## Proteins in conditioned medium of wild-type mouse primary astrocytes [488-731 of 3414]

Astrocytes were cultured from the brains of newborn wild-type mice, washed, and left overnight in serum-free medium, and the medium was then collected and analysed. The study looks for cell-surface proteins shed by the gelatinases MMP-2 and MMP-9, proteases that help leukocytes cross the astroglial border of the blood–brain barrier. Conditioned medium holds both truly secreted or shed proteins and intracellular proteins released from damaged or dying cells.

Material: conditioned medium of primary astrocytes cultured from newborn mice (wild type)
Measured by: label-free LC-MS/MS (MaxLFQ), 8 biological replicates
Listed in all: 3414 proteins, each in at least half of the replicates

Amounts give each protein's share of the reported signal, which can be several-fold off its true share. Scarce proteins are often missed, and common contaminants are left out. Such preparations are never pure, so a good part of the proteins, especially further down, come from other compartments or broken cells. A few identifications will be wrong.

Dynactin subunit 2 (Dctn2): 0.024%, annotated in: cytoplasm and cytoskeleton; 45 kDa calcium-binding protein (Sdf4): 0.024%, annotated in: Golgi; Beta-hexosaminidase subunit alpha (Hexa): 0.024%, annotated in: lysosome; Cytoplasmic dynein 1 intermediate chain 2 (Dync1i2): 0.024%, annotated in: cytoplasm and cytoskeleton; Collagen alpha-2(VI) chain (Col6a2): 0.024%, annotated in: secreted and extracellular space; 26S proteasome non-ATPase regulatory subunit 5 (Psmd5): 0.024%; Neuronal cell adhesion molecule (Nrcam): 0.024%, annotated in: cell membrane and cell projection; Renin receptor (Atp6ap2): 0.024%, annotated in: endoplasmic reticulum and lysosome; 26S proteasome non-ATPase regulatory subunit 13 (Psmd13): 0.024%; Actin-related protein 2/3 complex subunit 5 (Arpc5): 0.024%, annotated in: cytoplasm and cytoskeleton; High mobility group protein B1 (Hmgb1): 0.024%, annotated in: nucleus and cytoplasm; Aspartyl aminopeptidase (Dnpep): 0.023%, annotated in: cytoplasm; 26S proteasome regulatory subunit 6B (Psmc4): 0.023%, annotated in: cytoplasm and nucleus; Eukaryotic translation initiation factor 3 subunit B (Eif3b): 0.023%, annotated in: cytoplasm and stress granule; Galectin-3 (Lgals3): 0.023%, annotated in: cytoplasm and nucleus; Proteasome subunit alpha type-2 (Psma2): 0.023%, annotated in: cytoplasm and nucleus; Annexin A7 (Anxa7): 0.023%.
Ran-specific GTPase-activating protein (Ranbp1): 0.023%; Adenosine 5'-monophosphoramidase HINT1 (Hint1): 0.023%, annotated in: cytoplasm and nucleus; Epoxide hydrolase 1 (Ephx1): 0.023%, annotated in: microsome membrane and endoplasmic reticulum; Ester hydrolase C11orf54 homolog (Q91V76): 0.023%, annotated in: nucleus and cytoplasm; Retinol-binding protein 1 (Rbp1): 0.023%, annotated in: cytoplasm and lipid droplet; Proliferating cell nuclear antigen (Pcna): 0.023%, annotated in: nucleus; Phosphatidylinositol transfer protein alpha isoform (Pitpna): 0.023%, annotated in: cytoplasm and nucleus; Small ribosomal subunit protein eS21 (Rps21): 0.023%, annotated in: cytoplasm and cytosol; Eukaryotic translation initiation factor 3 subunit E (Eif3e): 0.023%, annotated in: cytoplasm and nucleus; Tubulin beta-6 chain (Tubb6): 0.023%, annotated in: cytoplasm and cytoskeleton; Stathmin-2 (Stmn2): 0.023%, annotated in: cytoplasm and perinuclear region; Heterogeneous nuclear ribonucleoprotein Q (Syncrip): 0.023%, annotated in: nucleus and nucleoplasm; Putative hydrolase DDAH2 (Ddah2): 0.023%, annotated in: cytoplasm and mitochondrion; AP-2 complex subunit alpha-1 (Ap2a1): 0.023%, annotated in: cell membrane and membrane; NPC intracellular cholesterol transporter 2 (Npc2): 0.023%, annotated in: secreted and endoplasmic reticulum; Protein phosphatase 1 regulatory subunit 12A (Ppp1r12a): 0.022%, annotated in: cytoplasm and cytoskeleton; Eukaryotic translation initiation factor 3 subunit G (Eif3g): 0.022%, annotated in: cytoplasm and nucleus.
Macrophage colony-stimulating factor 1 receptor (Csf1r): 0.022%, annotated in: cell membrane; Ras-related C3 botulinum toxin substrate 1 (Rac1/Rac3): 0.022%, annotated in: cell membrane and melanosome; Integrin beta-1 (Itgb1): 0.022%, annotated in: cell membrane and cell projection; Carboxypeptidase Q (Cpq): 0.022%, annotated in: endoplasmic reticulum and Golgi; Talin-2 (Tln2): 0.022%, annotated in: cytoplasm and cell junction; Protein-lysine 6-oxidase (Lox): 0.022%, annotated in: secreted and extracellular space; Elongin-C (Eloc): 0.022%, annotated in: nucleus; Myosin-14 (Myh14): 0.022%; Nucleosome assembly protein 1-like 4 (Nap1l4): 0.022%, annotated in: nucleus and cytoplasm; Lysine--tRNA ligase (Kars1): 0.022%, annotated in: cytoplasm and cytosol; Collagen alpha-1(XI) chain (Col11a1): 0.022%, annotated in: secreted and extracellular space; Glypican-4 (Gpc4): 0.022%, annotated in: cell membrane and secreted; Eukaryotic translation initiation factor 4H (Eif4h): 0.022%, annotated in: cytoplasm and perinuclear region; Heterogeneous nuclear ribonucleoprotein D0 (Hnrnpd): 0.022%, annotated in: nucleus and cytoplasm; Phospholipase A-2-activating protein (Plaa): 0.022%, annotated in: nucleus and cytoplasm; Xaa-Pro aminopeptidase 1 (Xpnpep1): 0.022%, annotated in: cytoplasm and cytosol; S-methyl-5'-thioadenosine phosphorylase (Mtap): 0.021%, annotated in: cytoplasm and nucleus.
Drebrin (Dbn1): 0.021%, annotated in: cytoplasm and cell projection; Proteasome subunit beta type-2 (Psmb2): 0.021%, annotated in: cytoplasm and nucleus; Large ribosomal subunit protein uL18 (Rpl5): 0.021%, annotated in: cytoplasm and nucleus; Syntenin-1 (Sdcbp): 0.021%, annotated in: cell junction and focal adhesion; UMP-CMP kinase (Cmpk1): 0.021%, annotated in: nucleus and cytoplasm; Procollagen-lysine,2-oxoglutarate 5-dioxygenase 1 (Plod1): 0.021%, annotated in: rough endoplasmic reticulum membrane; Cytosol aminopeptidase (Lap3): 0.021%, annotated in: cytoplasm; Small ribosomal subunit protein uS13 (Rps18): 0.021%, annotated in: cytoplasm; Caveolae-associated protein 1 (Cavin1): 0.021%, annotated in: membrane and caveola; Tubulin-specific chaperone A (Tbca): 0.021%, annotated in: cytoplasm and cytoskeleton; Microtubule-associated protein 1B (Map1b): 0.021%, annotated in: cytoplasm and cytoskeleton; Clathrin light chain A (Clta): 0.021%, annotated in: cytoplasmic vesicle membrane and membrane; Dipeptidyl peptidase 3 (Dpp3): 0.021%, annotated in: cytoplasm and cytosol; Rho GTPase-activating protein 1 (Arhgap1): 0.021%, annotated in: cytoplasm; General vesicular transport factor p115 (Uso1): 0.021%, annotated in: cytoplasm and cytosol; Beta-glucuronidase (Gusb): 0.02%, annotated in: lysosome and endoplasmic reticulum; Actin-related protein 2/3 complex subunit 3 (Arpc3): 0.02%, annotated in: cytoplasm and cytoskeleton.
Guanine nucleotide-binding protein G(i) subunit alpha-2 (Gnai2): 0.02%, annotated in: cytoplasm and cytoskeleton; EH domain-containing protein 1 (Ehd1): 0.02%, annotated in: recycling endosome membrane and early endosome membrane; Large ribosomal subunit protein uL30 (Rpl7): 0.02%, annotated in: cytoplasm; Inorganic pyrophosphatase (Ppa1): 0.02%, annotated in: cytoplasm; Coronin-1C (Coro1c): 0.02%, annotated in: cell membrane and cell projection; Macrophage colony-stimulating factor 1 (Csf1): 0.02%, annotated in: cell membrane and secreted; Microtubule-associated protein 2 (Map2): 0.02%, annotated in: cytoplasm and cytoskeleton; Small ribosomal subunit protein eS8 (Rps8): 0.02%, annotated in: cytoplasm and membrane; Glycine--tRNA ligase (Gars1): 0.02%, annotated in: cytoplasm and mitochondrion; RNA-binding protein 3 (Rbm3): 0.02%, annotated in: nucleus and cytoplasm; Tumor protein D54 (Tpd52l2): 0.02%; Long-chain-fatty-acid--CoA ligase ACSBG1 (Acsbg1): 0.02%, annotated in: cytoplasm and cytoplasmic vesicle; Thy-1 membrane glycoprotein (Thy1): 0.02%, annotated in: cell membrane; Y-box-binding protein 1 (Ybx1): 0.02%, annotated in: cytoplasm and nucleus; Eukaryotic translation initiation factor 4B (Eif4b): 0.02%; Adenosine kinase (Adk): 0.02%, annotated in: nucleus and cytoplasm; Bleomycin hydrolase (Blmh): 0.02%, annotated in: cytoplasm and cytoplasmic granule.
Eukaryotic initiation factor 4A-II (Eif4a2): 0.02%; Succinyl-CoA:3-ketoacid coenzyme A transferase 1, mitochondrial (Oxct1): 0.02%, annotated in: mitochondrion; Inositol monophosphatase 1 (Impa1): 0.02%, annotated in: cytoplasm; E3 ubiquitin-protein ligase RNF181 (Rnf181): 0.02%; Cytochrome b5 (Cyb5a): 0.02%, annotated in: endoplasmic reticulum and microsome membrane; Vigilin (Hdlbp): 0.02%, annotated in: cytoplasm and nucleus; Acyl-coenzyme A thioesterase 1 (Acot1): 0.02%, annotated in: cytoplasm and cytosol; Monocyte differentiation antigen CD14 (Cd14): 0.02%, annotated in: cell membrane and secreted; Alpha-aminoadipic semialdehyde dehydrogenase (Aldh7a1): 0.02%, annotated in: cytoplasm and cytosol; Small ribosomal subunit protein eS28 (Rps28): 0.02%, annotated in: cytoplasm and cytosol; Sorbin and SH3 domain-containing protein 1 (Sorbs1): 0.02%, annotated in: cell junction and adherens junction; Platelet-activating factor acetylhydrolase IB subunit beta (Pafah1b1): 0.02%, annotated in: cytoplasm and cytoskeleton; Protein transport protein Sec23A (Sec23a): 0.02%, annotated in: cytoplasmic vesicle and copii-coated vesicle membrane; COP9 signalosome complex subunit 4 (Cops4): 0.019%, annotated in: cytoplasm and nucleus; Thimet oligopeptidase (Thop1): 0.019%, annotated in: cytoplasm; Progranulin (Grn): 0.019%, annotated in: secreted and lysosome; Unconventional myosin-XVIIIa (Myo18a): 0.019%, annotated in: Golgi and cytoplasm.
ATP-citrate synthase (Acly): 0.019%, annotated in: cytoplasm and cytosol; Reticulon-1 (Rtn1): 0.019%, annotated in: endoplasmic reticulum and Golgi; ATP-dependent 6-phosphofructokinase, muscle type (Pfkm): 0.019%, annotated in: cytoplasm and cell projection; Protein SGT1 homolog (Sugt1): 0.019%, annotated in: cytoplasm and nucleus; Latent-transforming growth factor beta-binding protein 2 (Ltbp2): 0.019%, annotated in: secreted and extracellular space; Sorting nexin-1 (Snx1): 0.019%, annotated in: endosome membrane and Golgi; Fumarate hydratase, mitochondrial (Fh): 0.019%, annotated in: mitochondrion and cytoplasm; Lipoma-preferred partner homolog (Lpp): 0.019%, annotated in: nucleus and cytoplasm; Metallothionein-2 (Mt2): 0.019%; 3'(2'),5'-bisphosphate nucleotidase 1 (Bpnt1): 0.019%; PDZ and LIM domain protein 1 (Pdlim1): 0.019%, annotated in: cytoplasm and cytoskeleton; Protein Niban 2 (Niban2): 0.019%, annotated in: cytoplasm and cytosol; Annexin A11 (Anxa11): 0.019%, annotated in: cytoplasm and melanosome; Large ribosomal subunit protein P1 (Rplp1): 0.019%; Small ribosomal subunit protein uS17 (Rps11): 0.019%, annotated in: cytoplasm and nucleus; Large ribosomal subunit protein uL4 (Rpl4): 0.019%, annotated in: cytoplasm; Neutral alpha-glucosidase AB (Ganab): 0.019%, annotated in: endoplasmic reticulum and Golgi.
Polypyrimidine tract-binding protein 1 (Ptbp1): 0.019%, annotated in: nucleus; Spliceosome RNA helicase Ddx39b (Ddx39b): 0.019%, annotated in: nucleus and cytoplasm; Tripeptidyl-peptidase 1 (Tpp1): 0.019%, annotated in: lysosome and melanosome; Tubulin polymerization-promoting protein family member 3 (Tppp3): 0.018%, annotated in: cytoplasm and cytoskeleton; Ubiquilin-2 (Ubqln2): 0.018%, annotated in: cytoplasm and nucleus; 26S proteasome regulatory subunit 10B (Psmc6): 0.018%, annotated in: cytoplasm and nucleus; Exportin-2 (Cse1l): 0.018%, annotated in: cytoplasm and nucleus; Pyridoxal kinase (Pdxk): 0.018%, annotated in: cytoplasm and cytosol; Sorting nexin-2 (Snx2): 0.018%, annotated in: early endosome membrane and cell projection; Immunoglobulin superfamily containing leucine-rich repeat protein (Islr): 0.018%, annotated in: secreted; SUMO-activating enzyme subunit 2 (Uba2): 0.018%, annotated in: cytoplasm and nucleus; AP-2 complex subunit mu (Ap2m1): 0.018%, annotated in: cell membrane and membrane; Protein phosphatase 3 catalytic subunit alpha (Ppp3ca): 0.018%, annotated in: cytoplasm and cell membrane; Eukaryotic peptide chain release factor subunit 1 (Etf1): 0.018%, annotated in: cytoplasm; COP9 signalosome complex subunit 2 (Cops2): 0.018%, annotated in: cytoplasm and nucleus; Small ubiquitin-related modifier 2 (Sumo2): 0.018%, annotated in: nucleus and pml body; Protein NDRG1 (Ndrg1): 0.018%, annotated in: cytoplasm and cytosol.
26S proteasome non-ATPase regulatory subunit 12 (Psmd12): 0.018%; Large ribosomal subunit protein eL6 (Rpl6): 0.018%, annotated in: cytoplasm and cytosol; Complement C1q subcomponent subunit A (C1qa): 0.018%, annotated in: secreted and cell surface; Large ribosomal subunit protein eL18 (Rpl18): 0.018%, annotated in: cytoplasm and cytosol; Small ribosomal subunit protein eS4 (Rps4x): 0.018%, annotated in: cytoplasm and nucleus; Ataxin-10 (Atxn10): 0.018%, annotated in: cytoplasm and perinuclear region; Protein CIP2A (Cip2a): 0.018%, annotated in: cytoplasm and chromosome; Serine/arginine-rich splicing factor 1 (Srsf1): 0.017%, annotated in: cytoplasm and nucleus; Dipeptidyl peptidase 1 (Ctsc): 0.017%, annotated in: lysosome; E3 ubiquitin-protein ligase NEDD4 (Nedd4): 0.017%, annotated in: cytoplasm and nucleus; Drebrin-like protein (Dbnl): 0.017%, annotated in: cytoplasm and cytoskeleton; 60 kDa heat shock protein, mitochondrial (Hspd1): 0.017%, annotated in: mitochondrion; Glutathione S-transferase Mu 5 (Gstm5): 0.017%, annotated in: cytoplasm; Ras GTPase-activating protein-binding protein 1 (G3bp1): 0.017%, annotated in: cytoplasm and cytosol; Enhancer of rudimentary homolog (Erh): 0.017%, annotated in: nucleus; Dynein light chain 1, cytoplasmic (Dynll1): 0.017%, annotated in: cytoplasm and cytoskeleton; Heterogeneous nuclear ribonucleoprotein F (Hnrnpf): 0.017%, annotated in: nucleus and nucleoplasm.
Carbonyl reductase [NADPH] 1 (Cbr1): 0.017%, annotated in: cytoplasm; V-type proton ATPase subunit B, brain isoform (Atp6v1b2): 0.017%, annotated in: apical cell membrane and melanosome; Adenylate kinase isoenzyme 1 (Ak1): 0.017%, annotated in: cytoplasm; Calcyclin-binding protein (Cacybp): 0.017%, annotated in: nucleus and cytoplasm; Nuclear autoantigenic sperm protein (Nasp): 0.017%, annotated in: cytoplasm and nucleus; Mitochondrial fission 1 protein (Fis1): 0.017%, annotated in: mitochondrion and peroxisome; Serine/threonine-protein kinase WNK1 (Wnk1): 0.017%, annotated in: cytoplasm and nucleus; Vinexin (Sorbs3): 0.017%, annotated in: cell junction and focal adhesion; Dynamin-1-like protein (Dnm1l): 0.017%, annotated in: cytoplasm and cytosol; Eukaryotic translation initiation factor 3 subunit I (Eif3i): 0.017%, annotated in: cytoplasm; UDP-glucose 6-dehydrogenase (Ugdh): 0.017%; Protein S100-A11 (S100a11): 0.017%, annotated in: cytoplasm and nucleus; Small ribosomal subunit protein eS25 (Rps25): 0.017%, annotated in: cytoplasm; Hypoxia up-regulated protein 1 (Hyou1): 0.017%, annotated in: endoplasmic reticulum; Inactive tyrosine-protein kinase 7 (Ptk7): 0.017%, annotated in: membrane and cell junction; Importin-7 (Ipo7): 0.016%, annotated in: cytoplasm and nucleus; Alpha-parvin (Parva): 0.016%, annotated in: cell junction and focal adhesion.
Early endosome antigen 1 (Eea1): 0.016%, annotated in: cytoplasm and early endosome membrane; Trifunctional purine biosynthetic protein adenosine-3 (Gart): 0.016%; Exportin-1 (Xpo1): 0.016%, annotated in: cytoplasm and nucleus; eIF5-mimic protein 2 (Bzw1): 0.016%; Small ribosomal subunit protein uS4 (Rps9): 0.016%, annotated in: cytoplasm and nucleus; 14 kDa phosphohistidine phosphatase (Phpt1): 0.016%, annotated in: cytoplasm; Glutathione synthetase (Gss): 0.016%; Glutathione S-transferase omega-1 (Gsto1): 0.016%, annotated in: cytoplasm and cytosol; Rho-associated protein kinase 2 (Rock2): 0.016%, annotated in: cytoplasm and cell membrane; Aminopeptidase B (Rnpep): 0.016%, annotated in: secreted; Ras-related protein Rab-7a (Rab7a): 0.016%, annotated in: cytoplasmic vesicle and phagosome membrane; Isoaspartyl peptidase/L-asparaginase (Asrgl1): 0.016%, annotated in: cytoplasm; PDZ and LIM domain protein 2 (Pdlim2): 0.016%, annotated in: cytoplasm and cytoskeleton; SH3 domain-binding glutamic acid-rich-like protein 3 (Sh3bgrl3): 0.016%, annotated in: cytoplasm and cytosol; Eukaryotic translation initiation factor 3 subunit D (Eif3d): 0.016%, annotated in: cytoplasm; Vacuolar protein sorting-associated protein 29 (Vps29): 0.016%, annotated in: cytoplasm and membrane; Nardilysin (Nrdc): 0.016%, annotated in: mitochondrion and cell projection.
Ornithine aminotransferase, mitochondrial (Oat): 0.016%, annotated in: mitochondrion; Adenylate kinase 2, mitochondrial (Ak2): 0.016%, annotated in: mitochondrion; Eukaryotic peptide chain release factor GTP-binding subunit ERF3A (Gspt1): 0.016%; Peptidyl-glycine alpha-amidating monooxygenase (Pam): 0.016%, annotated in: cytoplasmic vesicle and secretory vesicle membrane; Ras-related protein Rab-6A (Rab6a): 0.016%, annotated in: Golgi and cytoplasmic vesicle; Acetyl-CoA carboxylase 1 (Acaca): 0.016%, annotated in: cytoplasm and cytosol; Meteorin (Metrn): 0.016%, annotated in: secreted; Small ribosomal subunit protein eS17 (Rps17): 0.015%, annotated in: cytoplasm and nucleus; Myosin light chain 1/3, skeletal muscle isoform (Myl1): 0.015%; Calpastatin (Cast): 0.015%; Large ribosomal subunit protein uL5 (Rpl11): 0.015%, annotated in: nucleus and nucleolus; Plexin domain-containing protein 2 (Plxdc2): 0.015%, annotated in: membrane; Eukaryotic translation initiation factor 3 subunit J-A (Eif3j1/Eif3j2): 0.015%, annotated in: cytoplasm; Tyrosine--tRNA ligase, cytoplasmic (Yars1): 0.015%, annotated in: cytoplasm and nucleus; Dehydrogenase/reductase SDR family member 1 (Dhrs1): 0.015%, annotated in: endoplasmic reticulum; Profilin-2 (Pfn2): 0.015%, annotated in: cytoplasm and cytoskeleton; SERPINE1 mRNA-binding protein 1 (Serbp1): 0.015%, annotated in: cytoplasm and nucleus.
Obg-like ATPase 1 (Ola1): 0.015%, annotated in: cytoplasm and nucleus; 26S proteasome non-ATPase regulatory subunit 4 (Psmd4): 0.015%; Laminin subunit beta-1 (Lamb1): 0.015%, annotated in: secreted and extracellular space; Dual specificity mitogen-activated protein kinase kinase 1 (Map2k1): 0.015%, annotated in: cytoplasm and cytoskeleton; Stabilin-1 (Stab1): 0.015%, annotated in: membrane; GTP:AMP phosphotransferase AK3, mitochondrial (Ak3): 0.015%, annotated in: mitochondrion; Transcription elongation factor A protein-like 3 (Tceal3): 0.015%, annotated in: nucleus; Far upstream element-binding protein 1 (Fubp1): 0.015%, annotated in: nucleus; Bifunctional phosphoribosylaminoimidazole carboxylase/phosphoribosylaminoimidazole succinocarboxamide synthetase (Paics): 0.015%; RuvB-like 1 (Ruvbl1): 0.015%, annotated in: nucleus and nucleoplasm; Serine/threonine-protein phosphatase 2A catalytic subunit beta isoform (Ppp2cb): 0.015%, annotated in: cytoplasm and nucleus; Ubiquitin carboxyl-terminal hydrolase 14 (Usp14): 0.015%, annotated in: cytoplasm and cell membrane; Peptidyl-prolyl cis-trans isomerase FKBP10 (Fkbp10): 0.015%, annotated in: endoplasmic reticulum; NAD(P)H-hydrate epimerase (Naxe): 0.015%, annotated in: mitochondrion and secreted; Protein CDV3 (Cdv3): 0.015%, annotated in: cytoplasm; Stalled ribosome sensor GCN1 (Gcn1): 0.015%, annotated in: cytoplasm; Parathymosin (Ptms): 0.015%.
Dihydropyrimidinase-related protein 5 (Dpysl5): 0.015%, annotated in: cytoplasm; Translin (Tsn): 0.015%, annotated in: cytoplasm and nucleus; Sorting nexin-3 (Snx3): 0.015%, annotated in: early endosome and cytoplasmic vesicle; Lysosomal alpha-glucosidase (Gaa): 0.015%, annotated in: lysosome; Beta-1,4-glucuronyltransferase 1 (B4gat1): 0.015%, annotated in: Golgi; Small ribosomal subunit protein uS9 (Rps16): 0.014%, annotated in: cytoplasm and nucleus; Prefoldin subunit 5 (Pfdn5): 0.014%, annotated in: nucleus; Lysyl oxidase homolog 3 (Loxl3): 0.014%, annotated in: secreted and extracellular space; Adapter molecule crk (Crk): 0.014%, annotated in: cytoplasm and cell membrane; Programmed cell death protein 5 (Pdcd5): 0.014%; Laminin subunit alpha-4 (Lama4): 0.014%, annotated in: secreted and extracellular space; Eukaryotic translation initiation factor 6 (Eif6): 0.014%, annotated in: cytoplasm and nucleus; Tryptophan--tRNA ligase, cytoplasmic (Wars1): 0.014%, annotated in: cytoplasm; Polypeptide N-acetylgalactosaminyltransferase 16 (Galnt16): 0.014%, annotated in: Golgi; Cilia- and flagella-associated protein 36 (Cfap36): 0.014%, annotated in: nucleus and cytoplasm; Non-POU domain-containing octamer-binding protein (Nono): 0.014%, annotated in: nucleus and nucleolus; Decorin (Dcn): 0.014%, annotated in: secreted and extracellular space.
SUMO-activating enzyme subunit 1 (Sae1): 0.014%, annotated in: nucleus; Sortilin-related receptor (Sorl1): 0.014%, annotated in: Golgi and endosome membrane; Inter-alpha-trypsin inhibitor heavy chain H5 (Itih5): 0.014%, annotated in: secreted; Regulator of nonsense transcripts 1 (Upf1): 0.014%, annotated in: cytoplasm and p-body; Thioredoxin-dependent peroxide reductase, mitochondrial (Prdx3): 0.014%, annotated in: mitochondrion and cytoplasm; Histone-lysine N-methyltransferase 2D (Kmt2d): 0.014%, annotated in: nucleus.